# SCPL49 – Serine carboxypeptidase-like 49 in Arabidopsis thaliana

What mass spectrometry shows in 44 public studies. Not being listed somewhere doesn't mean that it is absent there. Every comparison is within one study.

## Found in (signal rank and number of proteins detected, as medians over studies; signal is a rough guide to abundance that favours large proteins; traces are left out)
- mature pollen [#180 of 3700 (1 study)]
- root [#490 of 6600 (5 studies, 120 to 900)]
- seed [#340 of 1400 (3 studies, 240 to 670)]
- dry seed [#480 of 2800 (1 study)]
- cultured cells [#670 of 3500 (3 studies, 600 to 1300)]
- cell suspension culture [#1000 of 4800 (1 study)]
- shoot [#1300 of 5200 (4 studies, 340 to 2200)]
- seedling [#1300 of 4800 (14 studies, middle half 1100 to 1600)]
- rosette [#1200 of 4000 (2 studies, 990 to 1400)]
- whole plant [#1400 of 4800 (4 studies, 250 to 2100)]
- leaf epidermis (Arabidopsis thaliana with Fusarium graminearum) [#1500 of 3600 (1 study)]
- leaf [#1300 of 2800 (7 studies, 600 to 1900)]
- leaf epidermis [#1600 of 3700 (1 study)]

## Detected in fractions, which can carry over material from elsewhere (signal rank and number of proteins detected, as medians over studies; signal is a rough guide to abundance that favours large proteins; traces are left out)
- seed, monosomes [#360 of 6300 (1 study)]
- seed, polysomes [#490 of 5300 (1 study)]
- cultured cells, clathrin-coated vesicles [#540 of 3400 (1 study)]
- cell suspension culture, soluble fraction [#1100 of 6000 (1 study)]

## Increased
- iron deficiency vs control, in rosette leaves of hydroponically grown Arabidopsis thaliana Col-0 plants: 1.5x (n=4)
- simultaneous copper and iron deficiency vs control, in rosette leaves of hydroponically grown Arabidopsis thaliana Col-0 plants: 1.9x (n=4)
- 72 h vs 48 h after imbibition, in seeds of Arabidopsis thaliana Col-0: 2.6x (n=3)
- imbibed (48 h) vs after-ripened seeds, monosomal fraction, in seeds of Arabidopsis thaliana accession Cvi-0: 2.2x (n=3)
- 150 mM NaCl for 2 days vs untreated, in Col-0, in seedlings of Arabidopsis thaliana Col-0: 1.5x (n=3)
- lincomycin vs untreated, in Col-0, in 6-day-old Arabidopsis thaliana Col-0 seedlings: 3.4x (n=3)
- lincomycin vs untreated, in gun1-102 mutant, in 6-day-old Arabidopsis thaliana gun1-102 mutant seedlings: 3.6x (n=3)
- var1-1 mutant vs wild type, under cold stress at 12 °C, in whole Arabidopsis thaliana plants: 1.8x (n=3)
- carbon starvation vs control with carbon, in Arabidopsis thaliana Col-0 plants: 1.7x (n=4)
- nitrogen starvation vs control with nitrogen, in atg5 knockout, in Arabidopsis thaliana plants: 1.5x (n=4)
- nitrogen starvation vs control with nitrogen, in atg8 nine-gene mutant, in Arabidopsis thaliana plants: 1.5x (n=4)

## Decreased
- phosphite vs phosphate-starved, in Arabidopsis thaliana suspension cell cultures: 1.5x (n=4)
- 10 mM KNO3 vs 1 mM KNO3, in Col-0 wild type, in roots of 11-day-old Arabidopsis thaliana seedlings: 1.6x (n=4)
- 72 h white light vs 0 h (etiolated), in whole seedlings of Arabidopsis thaliana Col-0 grown 3 days in the dark: 1.7x (n=3)
- 96 h white light vs 0 h (etiolated), in whole seedlings of Arabidopsis thaliana Col-0 grown 3 days in the dark: 2.1x (n=3)